**Rattus norvegicus Seh1l Nucleoporin SEH1**

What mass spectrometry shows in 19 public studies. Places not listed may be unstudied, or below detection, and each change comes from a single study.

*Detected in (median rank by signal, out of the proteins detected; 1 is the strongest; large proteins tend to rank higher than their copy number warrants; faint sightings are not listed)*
cortical neurons  rank 370 of 4700 (1 study)
medial prefrontal cortex  rank 490 of 4500 (1 study)
INS-1E cells  rank 1700 of 10000 (1 study)
R28 cells  rank 1500 of 4200 (1 study)
RCS cells  rank 1400 of 3400 (1 study)
nucleus accumbens  rank 2100 of 5900 (2 studies, 260 to 3900)
hippocampus  rank 2300 of 6800 (2 studies, 310 to 4300)
astrocytes  rank 1700 of 3700 (1 study)
INS-1 cells  rank 2700 of 5000 (1 study)
frontal cortex  rank 3200 of 6700 (1 study)
PC12 cells  rank 2400 of 3900 (1 study)
cultured neuronal cells  rank 3200 of 6300 (1 study)
liver  rank 2600 of 4100 (1 study)
cardiomyocytes  rank 3100 of 5500 (1 study)
bone marrow mesenchymal stromal cells  rank 3800 of 7300 (1 study)
trigeminal ganglion  rank 3200 of 4800 (1 study)

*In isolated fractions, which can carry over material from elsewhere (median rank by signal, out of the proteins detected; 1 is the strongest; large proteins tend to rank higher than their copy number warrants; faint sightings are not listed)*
INS-1E cells, nucleus  rank 340 of 9300 (1 study)

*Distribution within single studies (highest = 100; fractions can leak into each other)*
fractions of INS-1E cells: nucleus 100, whole 8, cytoplasm 5, membranes 2

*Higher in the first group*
rat INS-1E insulinoma cells; palmitate 0.4 mM (24 h) vs untreated: 2x (n=2)
membrane-enriched fraction of rat L6 myoblast cell line differentiated into myotubes; 3 days of differentiation vs undifferentiated myoblasts: 1.4x (n=3)
membrane-enriched fraction of rat L6 myoblast cell line differentiated into myotubes; 7-day myotubes vs undifferentiated myoblasts: 1.4x (n=3)

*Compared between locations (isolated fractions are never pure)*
Rattus norvegicus INS-1E cells; cytoplasm vs total lysate: 2x lower (n=3)
Rattus norvegicus INS-1E cells; membrane fraction vs total lysate: 4.4x lower (n=3)
Rattus norvegicus INS-1E cells; nucleus vs total lysate: 10x higher (n=3)